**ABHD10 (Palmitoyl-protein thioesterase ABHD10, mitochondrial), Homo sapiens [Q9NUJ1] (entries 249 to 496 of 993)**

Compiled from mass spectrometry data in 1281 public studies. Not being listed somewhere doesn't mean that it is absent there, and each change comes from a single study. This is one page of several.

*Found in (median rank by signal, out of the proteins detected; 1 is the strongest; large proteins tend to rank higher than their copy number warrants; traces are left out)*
A673 cells [#1500 of 5900 (2 studies, 1300 to 1600)]
colon mucosa [#1200 of 3700 (4 studies, 970 to 1800)]
SK-N-SH cells [#1100 of 3300 (1 study)]
white matter [#960 of 2600 (5 studies, 660 to 1600)]
A549-hACE2 cells (Homo sapiens with Severe acute respiratory syndrome coronavirus 2) [#1600 of 6700 (1 study)]
HepG2 cells [#1500 of 6000 (20 studies, middle half 1200 to 1800)]
MV4-11 cells [#1500 of 6300 (6 studies, 680 to 2000)]
bladder cancer cell lines [#1300 of 4900 (1 study)]
brain organoids (Homo sapiens with Oropouche virus) [#1400 of 5200 (1 study)]
jejunal mucosa [#1500 of 6400 (1 study)]
H4 neuroglioma cells [#1100 of 3500 (1 study)]
RT-112 cells [#980 of 2600 (1 study)]
SK-MEL-239 cells [#1300 of 4700 (1 study)]
pericytes [#1600 of 6500 (1 study)]
KM12L4a cells [#1400 of 5600 (1 study)]
U-87 MG cells [#1700 of 7400 (3 studies, 1400 to 1900)]
CD3+ T cells [#1100 of 3100 (1 study)]
LP-1 cells [#1700 of 8100 (1 study)]
MNT-1 cells [#1500 of 5800 (2 studies, 800 to 2200)]
RS4;11 cells [#1500 of 5800 (1 study)]
adrenal medulla [#960 of 2400 (1 study)]
pancreatic cancer cell lines [#1200 of 3500 (1 study)]
HEK293A cells [#1300 of 4400 (1 study)]
ALL-SIL cells [#1100 of 3300 (1 study)]
monocyte-derived macrophages [#1300 of 4300 (9 studies, middle half 1200 to 1400)]
Caco-2 cells [#1400 of 4900 (6 studies, 870 to 2500)]
cerebral organoids [#1400 of 5400 (9 studies, middle half 1000 to 1600)]
regulatory T cells [#1100 of 3100 (1 study)]
thyroid gland [#1300 of 4100 (2 studies, 1100 to 1500)]
OECM-1 cells [#1600 of 6700 (1 study)]
HPNE cells [#1400 of 4900 (1 study)]
KARPAS-45 cells [#1100 of 3400 (1 study)]
THP-1 cells (Homo sapiens with Semliki Forest virus) [#1400 of 4900 (1 study)]
RC-K8 cells [#1800 of 7800 (1 study)]
PEER cells [#1200 of 3400 (1 study)]
SW620 cells [#1600 of 6500 (5 studies, 880 to 2700)]
DKFZ-BT40 cells [#1500 of 5600 (1 study)]
glioblastoma cells [#1600 of 6400 (5 studies, 750 to 2700)]
pancreatic stellate cells [#1300 of 4200 (1 study)]
patient-derived tumoroids [#1700 of 6600 (1 study)]
KG-1a cells [#1600 of 6000 (1 study)]
cultured adipocytes [#1600 of 6000 (1 study)]
Ramos cells [#1500 of 5500 (4 studies, 1400 to 1800)]
glioblastoma tumor [#1100 of 3100 (1 study)]
colorectal tumor [#1400 of 5100 (4 studies, 1100 to 2800)]
SK-N-SH cells (Homo sapiens with West Nile virus) [#1200 of 3200 (1 study)]
iPSC-derived microglia [#1400 of 4800 (4 studies, 1000 to 1500)]
pancreatic islets [#1400 of 4700 (3 studies, 860 to 2700)]
CD8+ CAR-T cells [#1600 of 6400 (1 study)]
adipocytes [#1300 of 3700 (2 studies, 1200 to 1300)]
prostate [#1000 of 2500 (3 studies, 950 to 1200)]
low-grade serous ovarian carcinoma cell lines [#1500 of 5500 (1 study)]
AMO-1 cells [#1500 of 5300 (1 study)]
T24 cells [#1600 of 5700 (3 studies, 1400 to 2300)]
Hs 578T cells [#1500 of 5600 (2 studies, 1500 to 1600)]
colon goblet cells [#1700 of 6800 (1 study)]
A549 cells (Homo sapiens with Severe acute respiratory syndrome coronavirus 2) [#1400 of 4500 (3 studies, 1300 to 2500)]
HFF-1 cells (Homo sapiens with Human betaherpesvirus 5) [#1500 of 5100 (1 study)]
olfactory bulb [#1100 of 3000 (2 studies, 560 to 1700)]
CD8+ T cells [#1100 of 2600 (3 studies, 720 to 1400)]
mural thrombus [#860 of 1700 (1 study)]
synovial fibroblasts [#1600 of 6000 (1 study)]
ML-2 cells [#1600 of 5800 (1 study)]
CD8+ T cell clones [#1100 of 2800 (1 study)]
1321N1 cells [#2200 of 11000 (1 study)]
Huh-7 Lunet cells [#1100 of 2700 (1 study)]
Jurkat cells [#1600 of 5600 (19 studies, middle half 1200 to 1900)]
myospheres [#1000 of 2500 (1 study)]
A549 cells (Homo sapiens with Influenza A virus) [#1800 of 7100 (4 studies, 1400 to 2400)]
Patu-T cells [#1100 of 2800 (1 study)]
N/TERT-1 keratinocytes [#1700 of 6900 (1 study)]
activated CD4+ T cells [#1200 of 3400 (1 study)]
A549 cells (Homo sapiens with Simian adenovirus Y25 with Severe acute respiratory syndrome coronavirus 2) [#1700 of 6400 (1 study)]
mammary epithelial and breast cancer cell lines [#1400 of 4300 (1 study)]
MCF10A cells [#1700 of 6300 (7 studies, 1400 to 2500)]
PLB-985 cells [#1600 of 5900 (1 study)]
kidney endothelial cells [#1900 of 8500 (1 study)]
vertebra [#1600 of 5700 (1 study)]
HMC3 cells [#1900 of 8100 (2 studies, 1600 to 2200)]
double-positive cells [#1600 of 5800 (1 study)]
A549 cells (Homo sapiens with Influenza B virus) [#1600 of 5300 (1 study)]
SKOV3-IP1 cells [#1700 of 6300 (1 study)]
gastric cancer cell lines [#1800 of 7500 (1 study)]
HSB-2 cells [#1200 of 3300 (1 study)]
HL-60 cells [#1300 of 3800 (5 studies, 1000 to 2100)]
fibroblasts (Homo sapiens with human cytomegalovirus) [#1700 of 6600 (1 study)]
AsPC-1 cells [#1300 of 4000 (3 studies, 1300 to 1700)]
brain endothelial cells [#2000 of 8500 (1 study)]
SW480 cells [#1800 of 6700 (8 studies, middle half 1400 to 2100)]
iPSC-derived macrophages [#1400 of 4500 (4 studies, 1000 to 2500)]
SW1710 cells [#1100 of 2500 (1 study)]
PL-21 cells [#1600 of 5700 (1 study)]
PNT1A cells [#1600 of 5300 (1 study)]
SNU-387 cells [#1700 of 6300 (2 studies, 700 to 2700)]
SK-N-BE(2) cells (Homo sapiens with Human alphaherpesvirus 3) [#1600 of 5600 (1 study)]
HSMM-C3 cells [#1400 of 4100 (1 study)]
MCF7-TR cells [#1200 of 3100 (1 study)]
endothelial colony forming cells [#2000 of 8300 (1 study)]
MDA-MB-468 cells [#1600 of 5600 (5 studies, 1500 to 2600)]
U2OS cells [#1500 of 4800 (20 studies, middle half 1300 to 2000)]
kidney tubular epithelial cells [#2100 of 9200 (1 study)]
Hep3B2.1-7 cells [#1800 of 6600 (1 study)]
EBC-1 cells [#1500 of 5000 (2 studies, 1300 to 1800)]
lymph node [#980 of 2000 (1 study)]
SUP-T1 cells [#1100 of 2700 (2 studies, 1100 to 1200)]
liver metastasis [#1800 of 7000 (1 study)]
T47D cells [#1400 of 4300 (8 studies, middle half 1300 to 2200)]
A-498 cells [#1600 of 5300 (2 studies, 1400 to 1800)]
choroid plexus organoids [#1700 of 6300 (1 study)]
SK-N-SH cells (Homo sapiens with Japanese encephalitis virus) [#1200 of 3200 (1 study)]
lung endothelial cells [#2000 of 8500 (1 study)]
SU-DIPGXIII cells [#1100 of 2600 (1 study)]
mesangial cells [#1800 of 6800 (1 study)]
OCI-AML5 cells [#1700 of 5900 (1 study)]
kidney tubules [#1500 of 5000 (1 study)]
bone marrow stromal stem cells [#1300 of 3700 (1 study)]
EOL-1 cells [#1700 of 5900 (1 study)]
blood outgrowth endothelial cells [#2000 of 8300 (1 study)]
sputum [#1100 of 2600 (1 study)]
midbrain organoids [#1500 of 4400 (2 studies, 1100 to 1800)]
OPM-2 cells [#2000 of 8100 (1 study)]
U251 cells [#1600 of 5400 (3 studies, 1500 to 3300)]
OCI cells [#1200 of 2900 (1 study)]
BT-474 cells [#1700 of 5800 (4 studies, 1500 to 1800)]
ReN-derived astrocytes [#1100 of 2300 (1 study)]
P12-ICHIKAWA cells [#1300 of 3300 (1 study)]
A549-ACE2 cells (Homo sapiens with Severe acute respiratory syndrome coronavirus 2) [#1700 of 5700 (3 studies, 1400 to 4300)]
iPSC-derived cardiomyocytes [#1700 of 6000 (7 studies, 970 to 3700)]
OVCAR-8 cells [#1700 of 6000 (3 studies, 990 to 3000)]
C-28/I2 cells [#1400 of 3800 (1 study)]
myotubes [#1600 of 4800 (1 study)]
SKM-1 cells [#1700 of 6000 (1 study)]
GAMG cells [#1900 of 7000 (2 studies, 1600 to 2200)]
DLD-1 cells [#1500 of 4200 (8 studies, middle half 1300 to 1600)]
liver endothelial cells [#2100 of 8400 (1 study)]
OV81.2 cells [#1900 of 7200 (1 study)]
KURAMOCHI cells [#1600 of 5100 (1 study)]
cardiac endothelial cells [#2100 of 8400 (1 study)]
KBM-7 cells [#2000 of 7500 (1 study)]
HCT-15 cells [#1700 of 5900 (2 studies, 1600 to 1900)]
UM-UC-3 cells [#1500 of 4100 (2 studies, 610 to 2300)]
skull [#1600 of 5100 (1 study)]
Huh7 xenograft tumor (Homo sapiens with Mus musculus) [#1500 of 4400 (1 study)]
MelJuSo cells [#1600 of 5000 (2 studies, 1200 to 2000)]
granulosa cells [#1400 of 4000 (4 studies, 920 to 1600)]
NCI-H1975 cells [#1700 of 5500 (2 studies, 1500 to 1900)]
A549-ACE2 cells (Homo sapiens with Severe acute respiratory syndrome-related coronavirus) [#1700 of 5700 (1 study)]
pancreatic duct-like organoids [#1600 of 5200 (2 studies, 1200 to 2000)]
HEK293 cells [#1800 of 6200 (42 studies, middle half 1400 to 2300)]
monocytes (Homo sapiens with Zika virus) [#1200 of 2800 (1 study)]
A549-ACE2 cells [#1700 of 5700 (3 studies, 1400 to 4200)]
N/TERT keratinocytes [#1600 of 4700 (1 study)]
thyroid [#1000 of 1900 (3 studies, 480 to 1000)]
HMEC-1 cells [#1300 of 3300 (1 study)]
PL45 cells [#1100 of 2500 (1 study)]
perirhinal cortex [#1600 of 4900 (1 study)]
K029A cells [#1900 of 6600 (1 study)]
thymus [#1300 of 3100 (1 study)]
HFF-1 cells [#1700 of 5400 (3 studies, 1600 to 3000)]
HUVEC [#1800 of 6300 (6 studies, 870 to 2400)]
hepatocyte-like cells [#1300 of 3300 (1 study)]
SK-MEL-147 cells [#2100 of 8000 (1 study)]
ACHN cells [#1400 of 3400 (1 study)]
left atrial appendage [#1100 of 2200 (1 study)]
MKN cells [#1100 of 2200 (1 study)]
NB4 cells [#1600 of 4900 (2 studies, 1600 to 1700)]
articular chondrocytes [#2000 of 7200 (1 study)]
JHOC-5 cells [#1900 of 6900 (2 studies, 1400 to 2500)]
HaCaT cells [#1600 of 4900 (6 studies, 460 to 2900)]
bone marrow plasma cells [#1600 of 4900 (2 studies, 1200 to 2100)]
A549 cells [#1900 of 6400 (25 studies, middle half 1600 to 2700)]
Ewing sarcoma xenograft tumors (Homo sapiens with Mus musculus) [#1800 of 5600 (1 study)]
Mono-Mac-6 cells [#1800 of 6000 (1 study)]
C3A cells [#1400 of 3400 (1 study)]
MEG-01 cells [#2000 of 7300 (2 studies, 1400 to 2700)]
bone marrow reticulocytes [#980 of 1700 (1 study)]
Ishikawa cells [#1700 of 5400 (2 studies, 1400 to 2100)]
trigeminal ganglion [#1100 of 2300 (1 study)]
A375R cells [#1800 of 5600 (1 study)]
CCRF-CEM cells [#1400 of 3600 (1 study)]
colon organoids [#1400 of 3300 (3 studies, 1200 to 1800)]
colon [#1600 of 4300 (7 studies, 930 to 2400)]
Panc-1 cells [#1900 of 6200 (6 studies, 1400 to 2700)]
ECRF24 cells [#1400 of 3300 (1 study)]
Caki-1 cells [#1400 of 3400 (1 study)]
ascending colon [#1100 of 2300 (1 study)]
T-REx-293 cells [#2000 of 7100 (2 studies, 2000 to 2100)]
NB1 cells [#2200 of 8300 (2 studies, 1900 to 2400)]
aortic endothelial cells [#1900 of 6100 (2 studies, 1500 to 2300)]
skeletal muscle [#1300 of 2700 (11 studies, middle half 1100 to 1800)]
internal thoracic artery endothelial cells [#1300 of 3000 (1 study)]
WM239A cells [#2000 of 7200 (1 study)]
Capan-2 cells [#1200 of 2400 (3 studies, 1100 to 1500)]
HPAC cells [#1500 of 4100 (2 studies, 1300 to 1800)]
hepatic stellate cells [#1900 of 6400 (1 study)]
MOLT-4 cells [#1800 of 5600 (2 studies, 1500 to 2100)]
NCI-H292 cells [#1100 of 2000 (1 study)]
lung tumor [#1700 of 4700 (5 studies, 1100 to 2500)]
glioma stem cells [#2000 of 7000 (3 studies, 1400 to 2300)]
cardiac microtissues [#1300 of 2800 (1 study)]
iPSC-derived myoblasts [#1800 of 5700 (1 study)]
soleus muscle [#1700 of 4700 (2 studies, 730 to 2600)]
intrahepatic cholangiocarcinoma cell lines [#1300 of 2700 (1 study)]
breast [#1900 of 5900 (3 studies, 1500 to 2100)]
lung [#1800 of 5300 (6 studies, 1100 to 2500)]
colorectal cancer organoids [#1700 of 4600 (4 studies, 620 to 2800)]
iPSC-derived midbrain progenitor cells [#2000 of 6700 (1 study)]
UT-7 cells [#1900 of 5900 (1 study)]
Merkel cell carcinoma xenograft tumor (Homo sapiens with Mus musculus) [#2500 of 11000 (1 study)]
IMR-90 cells [#2100 of 7500 (1 study)]
GSC456 glioblastoma stem cells [#2000 of 7000 (1 study)]
MKN45 cells [#1200 of 2400 (1 study)]
transplanted colon organoids [#1700 of 4700 (1 study)]
MOLM-13 cells [#1700 of 4800 (4 studies, 1200 to 1800)]
MO3.13 cells [#1100 of 2000 (3 studies, 1100 to 1200)]
rectal cancer [#1600 of 4000 (1 study)]
Calu-3 cells [#2100 of 7400 (2 studies, 1700 to 2500)]
MDA-MB-231 cells [#1700 of 4900 (28 studies, middle half 1400 to 2100)]
trophoblast stem cells [#1800 of 5200 (2 studies, 1500 to 2100)]
SUIT-2.028 cells [#1000 of 1700 (1 study)]
HEK293T cells (Homo sapiens with Severe acute respiratory syndrome coronavirus 2) [#1800 of 5200 (1 study)]
aortic valve [#1500 of 3800 (1 study)]
fibroblasts [#2100 of 7000 (4 studies, 1000 to 3800)]
HEK293 Flp-In cells [#2300 of 8400 (1 study)]
MUTZ-3 cells [#1600 of 4200 (1 study)]
SiHa cells (Homo sapiens with Human papillomavirus type 16) [#1600 of 3900 (1 study)]
esophagus [#1900 of 5800 (3 studies, 120 to 2000)]
THP-1 macrophages (Homo sapiens with Vaccinia virus) [#2100 of 7200 (1 study)]
OE19 cells [#1400 of 3200 (1 study)]
BT-549 cells [#2100 of 7000 (3 studies, 1900 to 2500)]
HEL92.1.7 cells [#1900 of 5800 (1 study)]
HUVEC-CS cells [#1900 of 5900 (1 study)]
UPMM3 cells [#1400 of 3200 (1 study)]
pelvis [#1900 of 5400 (1 study)]
MM6 cells [#1900 of 5900 (1 study)]
HCCLM3 cells [#1900 of 5800 (1 study)]
hTERT-BJ-5ta fibroblasts [#1200 of 2300 (1 study)]
induced pluripotent stem cells [#2200 of 7500 (16 studies, middle half 2000 to 2800)]
pancreatic neuroendocrine neoplasm [#2100 of 7000 (1 study)]
SK-MEL-2 cells [#2100 of 6600 (1 study)]
BT12 cells [#1200 of 2400 (1 study)]
PC-3 and PC-3M cells [#1300 of 2600 (1 study)]
UPMM2 cells [#1400 of 3000 (1 study)]
coronary artery endothelial cells [#1600 of 3900 (4 studies, 1100 to 2000)]
MRC-5 cells (Homo sapiens with Simian adenovirus Y25 with Severe acute respiratory syndrome coronavirus 2) [#2000 of 5900 (1 study)]
umbilical cord blood [#1200 of 2200 (1 study)]
RPE1 cells [#1700 of 4600 (3 studies, 1000 to 1800)]
BLM cells [#2300 of 7700 (1 study)]